# Ran GTPase-activating protein 1 (RNA1) in Saccharomyces cerevisiae

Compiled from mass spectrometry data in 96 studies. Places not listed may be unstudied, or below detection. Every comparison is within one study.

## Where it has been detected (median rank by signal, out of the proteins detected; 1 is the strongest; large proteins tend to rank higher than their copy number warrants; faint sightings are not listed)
- cultured cells: no. 470 of 3000 (85 studies, middle half 380 to 610)
- meiotic cells: no. 450 of 2600 (1 study)
- colonies: no. 590 of 2500 (1 study)

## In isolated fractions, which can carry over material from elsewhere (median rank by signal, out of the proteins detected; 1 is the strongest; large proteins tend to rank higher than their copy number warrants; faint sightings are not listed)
- cultured cells, cytosol: no. 250 of 2600 (1 study)
- cultured cells, ribosomes: no. 220 of 1900 (1 study)
- cultured cells, soluble fraction: no. 290 of 2700 (3 studies, 230 to 320)
- cultured cells, nucleus: no. 460 of 3300 (1 study)
- cultured cells, insoluble fraction: no. 520 of 3000 (2 studies, 510 to 530)
- cultured cells, 24,000 g pellet: no. 640 of 3400 (1 study)
- cultured cells, chromatin: no. 730 of 4300 (2 studies, 640 to 830)
- cultured cells, 12,000 g pellet: no. 710 of 3600 (1 study)
- cultured cells, 3,000 g pellet: no. 870 of 3900 (1 study)
- cultured cells, 6,000 g pellet: no. 900 of 4000 (1 study)
- cultured cells, 1,000 g pellet: no. 960 of 3900 (1 study)

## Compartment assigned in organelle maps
- cytosol: yeast cells

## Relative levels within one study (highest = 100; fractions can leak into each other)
- fractions of cultured cells: whole 100, crude membranes 20, carbonate-washed membranes 20, ER membranes, Rtn1 immunoisolation 12
- fractions of cultured cells: 100 kDa filter retentate 100, 50 kDa filter retentate 88, 30 kDa filter retentate 47
- fractions of cultured cells: cytosol 100, 3,000 g pellet 26, 12,000 g pellet 23, 24,000 g pellet 23, down to 78,000 g pellet 8

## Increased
- 42 °C for 60 min vs 25 °C, Hsf1-depleted Msn2/4-deleted cells — Saccharomyces cerevisiae cells — 2.4× (n=3)
- Hsf1 depletion with Msn2/Msn4 deletion vs wild type, at 37 °C for 60 min — Saccharomyces cerevisiae cells — 1.6× (n=3)
- Hsf1 depletion with Msn2/Msn4 deletion vs control strain, at 42 °C for 30 min — Saccharomyces cerevisiae anchor-away strain cells — 1.9× (n=3)

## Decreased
- 46 °C for 10 min vs 25 °C — soluble fraction of Saccharomyces cerevisiae cultures — 2.2× (n=3)
- 46 °C for 30 min vs 25 °C — soluble fraction of Saccharomyces cerevisiae cultures — 25× (n=3)
- ethanol vs glucose as carbon source, wild type — Saccharomyces cerevisiae cells — 1.8× (n=4)

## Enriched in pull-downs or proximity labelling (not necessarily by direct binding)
- GFP-Sgt1 pull-down vs GFP alone, at 30 °C — anti-GFP pull-downs from Saccharomyces cerevisiae cells expressing GFP or GFP-Sgt1 — 2.8× (n=4)
- GFP-Sgt1 pull-down vs GFP alone, after heat shock at 42 °C for 30 min — anti-GFP pull-downs from Saccharomyces cerevisiae cells expressing GFP or GFP-Sgt1 — 2.3× (n=4)
- Taf2-Flag pull-down vs untagged strain — anti-FLAG pull-downs from Saccharomyces cerevisiae cells — 2× (n=3)
- wild-type uS5-FTP pull-down vs FTP alone — FTP affinity purifications from Saccharomyces cerevisiae cells — quantified only in uS5 wild type (n=4)
- Phb2-FLAG pull-down vs untagged wild-type control, LDS elution — anti-FLAG pull-downs from lysed mitochondria of Saccharomyces cerevisiae — quantified only in Phb2-FLAG (n=3)

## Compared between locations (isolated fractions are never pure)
- Elo3-isolated ER membranes vs whole cell lysate — Saccharomyces cerevisiae cells expressing Elo3 bait grown in SCD complete medium — 2.9× lower (n=3)
- Rtn1-isolated ER membranes vs whole cell lysate — Saccharomyces cerevisiae cells expressing Rtn1 bait grown in SCD complete medium — 3.2× lower (n=3)

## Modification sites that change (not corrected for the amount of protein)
- S337 phosphorylation (P11745): rapamycin for 1 h vs untreated, in npr1 deletion cells — Saccharomyces cerevisiae cells grown in synthetic dextrose complete medium — 1.6× higher (n=3)